## Homo sapiens NUP155, Nuclear pore complex protein Nup155 [O75694] (entries 1 to 230 of 923)

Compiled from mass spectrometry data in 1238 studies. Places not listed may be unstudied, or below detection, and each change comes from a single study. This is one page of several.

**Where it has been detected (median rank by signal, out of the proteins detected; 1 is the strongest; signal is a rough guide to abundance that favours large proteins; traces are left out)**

D283 Med cells — no. 320 of 9600 (1 study)
acute myeloid leukemia cells — no. 230 of 4300 (1 study)
cervical squamous cell carcinoma cells — no. 280 of 6300 (1 study)
bladder cancer cell lines — no. 250 of 4900 (1 study)
SNU-C5 cells (Homo sapiens with Escherichia coli) — no. 370 of 9100 (1 study)
urothelial tumor cells — no. 240 of 3700 (1 study)
VM-Cub-1 cells — no. 200 of 2400 (1 study)
HBLAK cells — no. 210 of 2400 (1 study)
urothelial tumoroids — no. 270 of 3800 (1 study)
TIG-3 cells — no. 370 of 6700 (1 study)
SNU-C5 cells — no. 400 of 8000 (1 study)
MDA-MB-231-LM2 cells — no. 340 of 5600 (1 study)
SNU-423 cells — no. 400 of 6600 (1 study)
low-grade serous ovarian cancer cells — no. 280 of 3400 (1 study)
KYSE-270 cells — no. 450 of 8300 (1 study)
LM3 cells — no. 360 of 5300 (1 study)
RERF-LC-KJ cells — no. 300 of 3300 (1 study)
OV231 cells — no. 450 of 7200 (1 study)
N/TERT-1 keratinocytes — no. 460 of 6900 (1 study)
Huh7 cells (Homo sapiens with MERS coronavirus) — no. 460 of 6900 (1 study)
SW1710 cells — no. 290 of 2500 (1 study)
iPS cells — no. 330 of 3400 (5 studies, 230 to 1400)
MEL202 R625G-DEG cells — no. 520 of 7900 (1 study)
lymphoblastoid cells — no. 350 of 3600 (2 studies, 290 to 420)
RH36 cells — no. 390 of 4300 (1 study)
myospheres — no. 310 of 2500 (1 study)
sperm — no. 360 of 3300 (8 studies, middle half 300 to 490)
HFFF2 cells (Homo sapiens with Human betaherpesvirus 5) — no. 520 of 6800 (1 study)
A549 cells (Homo sapiens with Simian adenovirus Y25 with Severe acute respiratory syndrome coronavirus 2) — no. 500 of 6400 (1 study)
293T cells (Homo sapiens with Severe acute respiratory syndrome coronavirus 2) — no. 550 of 7600 (1 study)
1BR3-hTERT cells — no. 540 of 7400 (1 study)
THP-1 cells (Homo sapiens with Semliki Forest virus) — no. 450 of 4900 (1 study)
giant cell tumor of bone cells — no. 540 of 7000 (1 study)
ovarian clear cell carcinoma cells — no. 510 of 6100 (1 study)
UM-UC-3 cells — no. 420 of 4100 (2 studies, 230 to 620)
SU.86.86 cells — no. 590 of 7900 (1 study)
LM2 cells — no. 570 of 7400 (1 study)
Ewing sarcoma xenograft tumors (Homo sapiens with Mus musculus) — no. 500 of 5600 (1 study)
HCCLM3 cells — no. 520 of 5800 (1 study)
LS180 cells — no. 710 of 11000 (1 study)
proximal tubular epithelial cells — no. 540 of 6400 (1 study)
T-REx-293 cells — no. 580 of 7100 (2 studies, 380 to 770)
A549 cells (Homo sapiens with Human adenovirus C serotype 5) — no. 510 of 5600 (1 study)
Hep3B2.1-7 cells — no. 560 of 6600 (1 study)
stem cell-derived cerebral organoids — no. 520 of 5600 (1 study)
MDA-MB-468 cells — no. 520 of 5600 (5 studies, 310 to 960)
C-28/I2 cells — no. 430 of 3800 (1 study)
prostate tumor orthograft (Homo sapiens with Mus musculus) — no. 380 of 3000 (1 study)
HUVEC-CS cells — no. 540 of 5900 (1 study)
Huh7 cells (Homo sapiens with SARS coronavirus) — no. 570 of 6500 (1 study)
cultured cancer cells — no. 650 of 8300 (1 study)
iPSC-derived cardiac cells — no. 590 of 6800 (1 study)
osteosarcoma cells — no. 610 of 7100 (1 study)
Patu-T cells — no. 380 of 2800 (1 study)
TT cells — no. 670 of 8100 (1 study)
TEX cells — no. 620 of 6800 (1 study)
BPH1 cells — no. 300 of 1600 (1 study)
HSMM-C3 cells — no. 510 of 4100 (1 study)
LNCaP AI cells — no. 650 of 6700 (1 study)
OECM-1 cells — no. 650 of 6700 (1 study)
293T cells — no. 580 of 5400 (2 studies, 540 to 620)
SCaBER cells — no. 590 of 5400 (1 study)
Flp-In T-REx 293 cells — no. 740 of 8300 (1 study)
iPSC-derived neural cells — no. 740 of 8300 (1 study)
SF188 cells — no. 430 of 2800 (1 study)
NCI-H660 cells — no. 800 of 9500 (1 study)
HLE-B3 cells — no. 560 of 4600 (1 study)
SK-N-BE(2) cells (Homo sapiens with Human alphaherpesvirus 3) — no. 620 of 5600 (1 study)
COR-L24 cells — no. 760 of 8500 (1 study)
embryonic stem cells — no. 710 of 7100 (6 studies, 300 to 1600)
PLB-985 cells — no. 650 of 5900 (1 study)
H4 neuroglioma cells — no. 500 of 3500 (1 study)
cultured breast cell line — no. 710 of 6900 (1 study)
OV81.2 cells — no. 730 of 7200 (1 study)
Burkitt lymphoma tumor — no. 610 of 4900 (1 study)
NCI-H23 cells — no. 640 of 5400 (2 studies)
A549-hACE2 cells (Homo sapiens with Severe acute respiratory syndrome coronavirus 2) — no. 720 of 6700 (1 study)
Flp-In 293 cells — no. 770 of 7700 (1 study)
NALM-6 cells — no. 790 of 8100 (1 study)
SaOS-2 cells — no. 650 of 5400 (2 studies, 570 to 730)
lentoid bodies — no. 830 of 8700 (1 study)
Merkel cell carcinoma xenograft tumor (Homo sapiens with Mus musculus) — no. 920 of 11000 (1 study)
Hs 578T cells — no. 670 of 5600 (2 studies, 430 to 910)
fibroblasts (Homo sapiens with Human betaherpesvirus 5) — no. 740 of 6900 (1 study)
PEO1 cells — no. 720 of 6300 (1 study)
A549-hACE2 cells — no. 740 of 6700 (1 study)
trophectoderm-like cells — no. 850 of 8600 (1 study)
organotypic epidermis — no. 750 of 6700 (1 study)
MCF7-TR cells — no. 520 of 3100 (1 study)
ARPE-19 cells — no. 750 of 6600 (2 studies, 690 to 810)
Panc 10.05 cells — no. 690 of 5500 (1 study)
glioblastoma cells — no. 750 of 6400 (5 studies, 260 to 2500)
NCI-H1568 cells — no. 800 of 7200 (1 study)
astrocytes (Homo sapiens with Human immunodeficiency virus 1 with Severe acute respiratory syndrome coronavirus 2) — no. 710 of 5600 (1 study)
KM12SM cells — no. 780 of 6700 (1 study)
HFFF-TERT fibroblasts (Homo sapiens with human cytomegalovirus) — no. 730 of 5800 (1 study)
bone marrow mesenchymal stem cells — no. 720 of 5500 (2 studies, 640 to 790)
endothelial cells — no. 630 of 4300 (1 study)
naive pluripotent stem cells — no. 630 of 4300 (1 study)
craniopharyngioma — no. 580 of 3600 (1 study)
HAP1 cells — no. 810 of 7000 (12 studies, middle half 570 to 900)
ML-2 cells — no. 740 of 5800 (1 study)
melanoma — no. 830 of 7400 (2 studies, 460 to 1200)
urothelial cells (Homo sapiens with BK polyomavirus) — no. 840 of 7500 (1 study)
THP-1 macrophages (Homo sapiens with Vaccinia virus) — no. 840 of 7200 (1 study)
OMM2.3 cells — no. 570 of 3300 (1 study)
HEK293 Flp-In cells — no. 920 of 8400 (1 study)
peripheral blood AML blasts — no. 740 of 5500 (1 study)
SUM159PT cells — no. 750 of 5600 (6 studies, 380 to 2000)
induced pluripotent stem cells — no. 840 of 7000 (20 studies, middle half 680 to 1100)
A549 cells (Homo sapiens with Influenza A virus) — no. 840 of 7100 (4 studies, 760 to 2300)
tumor pericytes — no. 750 of 5600 (1 study)
MCF7 and T47D cells — no. 870 of 7400 (1 study)
RS4;11 cells — no. 770 of 5800 (1 study)
HFFF2 cells — no. 830 of 6700 (1 study)
dermal microvascular endothelial cells — no. 830 of 6700 (2 studies, 750 to 920)
PC-3 cells — no. 780 of 5800 (10 studies, middle half 550 to 1100)
peripheral blood leukemia cells — no. 770 of 5600 (3 studies, 690 to 850)
renal proximal tubular epithelial cells — no. 900 of 7500 (1 study)
KG-1 cells — no. 800 of 6000 (1 study)
hTERT RPE-1 cells — no. 870 of 7100 (3 studies, 860 to 1200)
KBM-7 cells — no. 900 of 7500 (1 study)
BT-549 cells — no. 790 of 5900 (4 studies, 590 to 970)
T2 cells — no. 710 of 4700 (1 study)
H4 cells — no. 740 of 5100 (1 study)
renal proximal tubular epithelial cells (Homo sapiens with BK polyomavirus) — no. 900 of 7500 (1 study)
astrocytes (Homo sapiens with Severe acute respiratory syndrome coronavirus 2) — no. 780 of 5600 (1 study)
1321N1 cells — no. 1100 of 11000 (1 study)
urothelial cells — no. 920 of 7500 (1 study)
iPSC-derived retinal pigment epithelium — no. 920 of 7600 (1 study)
mesangial cells — no. 880 of 6800 (1 study)
DU145 cells — no. 840 of 6200 (2 studies, 770 to 910)
GP2d cells — no. 840 of 6200 (1 study)
A-498 cells — no. 780 of 5300 (2 studies, 720 to 850)
HMC3 cells — no. 960 of 8100 (2 studies, 670 to 1300)
A549 cells (Homo sapiens with Influenza B virus) — no. 790 of 5300 (1 study)
UT-7 cells — no. 830 of 5900 (1 study)
U1 cells (Homo sapiens with Human immunodeficiency virus 1) — no. 870 of 6400 (1 study)
liver sinusoidal endothelial cells — no. 900 of 6800 (1 study)
LN-229 cells — no. 580 of 2900 (1 study)
JeKo-1 cells — no. 810 of 5500 (1 study)
OCI-Ly1 cells — no. 970 of 7900 (1 study)
glioma stem cells — no. 920 of 7000 (3 studies, 810 to 940)
bone marrow stromal stem cells — no. 670 of 3700 (1 study)
Expi293F cells — no. 650 of 3400 (1 study)
SW620 cells — no. 790 of 5000 (6 studies, 680 to 1700)
KM12C cells — no. 920 of 6800 (1 study)
A1847 cells — no. 740 of 4400 (1 study)
LPS141 cells — no. 920 of 6600 (1 study)
triple-negative breast cancer cells — no. 540 of 2300 (1 study)
451Lu cells — no. 710 of 4000 (1 study)
DKFZ-BT66 cells — no. 860 of 5700 (1 study)
lymphoma cell lines — no. 1100 of 9100 (1 study)
ACH-3P cells — no. 580 of 2600 (1 study)
A673 cells — no. 880 of 5900 (2 studies, 720 to 1000)
HCT116 cells — no. 840 of 5300 (33 studies, middle half 680 to 980)
A549-ACE2 cells — no. 870 of 5700 (3 studies, 760 to 1900)
PNT1A cells — no. 840 of 5300 (1 study)
cancer cell lines — no. 960 of 6900 (2 studies, 580 to 1300)
OCI-AML5 cells — no. 890 of 5900 (1 study)
SK-N-SH cells — no. 670 of 3300 (1 study)
NCI-H1975 cells — no. 870 of 5500 (2 studies, 710 to 1000)
HEK293 cells — no. 900 of 5900 (49 studies, middle half 650 to 1200)
RD cells — no. 1000 of 7700 (2 studies, 600 to 1500)
HL-60 cells — no. 790 of 4600 (6 studies, 380 to 3500)
SKM-1 cells — no. 910 of 6000 (1 study)
gastric cancer cell lines — no. 1000 of 7500 (1 study)
GAMG cells — no. 980 of 7000 (2 studies, 720 to 1200)
UPMD2 cells — no. 660 of 3200 (1 study)
memory T cells — no. 880 of 5500 (1 study)
iPSC-derived neuronal cells — no. 1000 of 7600 (1 study)
A549-ACE2 cells (Homo sapiens with Severe acute respiratory syndrome coronavirus 2) — no. 890 of 5700 (3 studies, 780 to 1900)
NT2-D1 cells — no. 820 of 4800 (1 study)
SCC13 cells — no. 780 of 4400 (1 study)
glioblastoma stem cells — no. 640 of 2900 (2 studies, 460 to 820)
PSN1 cells — no. 1100 of 8900 (1 study)
PC-3 and PC-3M cells — no. 610 of 2600 (1 study)
HFFF-TERT fibroblasts (Homo sapiens with Human betaherpesvirus 5) — no. 1000 of 7000 (2 studies, 790 to 1200)
NCI-H838 cells — no. 670 of 3100 (1 study)
Ewing sarcoma cells — no. 1000 of 7300 (1 study)
WM239A cells — no. 1000 of 7200 (1 study)
SW480 cells — no. 960 of 6500 (9 studies, middle half 960 to 1100)
DKFZ-BT40 cells — no. 900 of 5600 (1 study)
H1792 cells — no. 650 of 2900 (1 study)
MOLT-4 cells — no. 910 of 5600 (2 studies, 880 to 940)
Ramos cells — no. 820 of 4500 (5 studies, 690 to 1700)
SKOV3-IP1 cells — no. 970 of 6300 (1 study)
NB4 cells — no. 850 of 4900 (2 studies, 710 to 1000)
SET-2 cells — no. 940 of 5900 (1 study)
SIG-M5 cells — no. 940 of 5800 (1 study)
U251 cells — no. 900 of 5400 (3 studies, 770 to 1700)
OCI-AML2 cells — no. 890 of 5200 (2 studies, 850 to 920)
EOL-1 cells — no. 940 of 5900 (1 study)
pluripotent stem cells — no. 920 of 5600 (1 study)
BT-20 cells — no. 960 of 6000 (2 studies, 510 to 1400)
SD-1 cells — no. 930 of 5700 (1 study)
PL-21 cells — no. 940 of 5700 (1 study)
RKO cells — no. 930 of 5600 (8 studies, middle half 800 to 950)
BxPC-3 cells — no. 720 of 3300 (3 studies, 720 to 1100)
KG-1a cells — no. 960 of 6000 (1 study)
osteoblasts — no. 1000 of 7100 (1 study)
HEK293T cells — no. 900 of 5200 (47 studies, middle half 660 to 1300)
SK-MEL-28 cells — no. 1000 of 7000 (2 studies, 990 to 1100)
SK-N-SH cells (Homo sapiens with Japanese encephalitis virus) — no. 710 of 3200 (1 study)
embryoid bodies — no. 1100 of 7200 (1 study)
synovial membrane — no. 1100 of 7000 (1 study)
HEK293T cells (Homo sapiens with Severe acute respiratory syndrome coronavirus 2) — no. 920 of 5200 (1 study)
CHLA-266 cells — no. 660 of 2700 (1 study)
MIA PaCa-2 cells — no. 900 of 5100 (13 studies, middle half 620 to 1100)
Huh7 cells — no. 1100 of 7000 (12 studies, middle half 770 to 1500)
fibroblasts (Homo sapiens with Murine respirovirus) — no. 1100 of 7300 (1 study)
pancreatic cancer cells — no. 1000 of 6300 (3 studies, 380 to 1600)
ERα-CALUX cells — no. 880 of 4700 (1 study)
hESC-derived organoids — no. 1100 of 7200 (1 study)
AML blasts — no. 970 of 5800 (2 studies, 940 to 1000)
HEL92.1.7 cells — no. 980 of 5800 (1 study)
astrocytes — no. 820 of 4000 (3 studies, 760 to 2200)
CCRF-CEM cells — no. 780 of 3600 (1 study)
enteroids — no. 1000 of 6300 (1 study)
SEM cells — no. 1200 of 8100 (1 study)
UPMM3 cells — no. 740 of 3200 (1 study)
HFF-1 cells (Homo sapiens with Human betaherpesvirus 5) — no. 940 of 5100 (1 study)
CD34+ hematopoietic stem/progenitor cells — no. 1100 of 7000 (1 study)
OVCAR-3 cells — no. 1200 of 8700 (2 studies, 640 to 1800)
SW1463 cells — no. 1200 of 8600 (1 study)
NLF cells — no. 790 of 3600 (1 study)
A375R cells — no. 1000 of 5600 (1 study)
monocyte-derived mature dendritic cells (Homo sapiens with Human alphaherpesvirus 1) — no. 830 of 3900 (1 study)
HEK293A cells — no. 880 of 4400 (1 study)
A375 cells — no. 1000 of 6000 (13 studies, middle half 720 to 1200)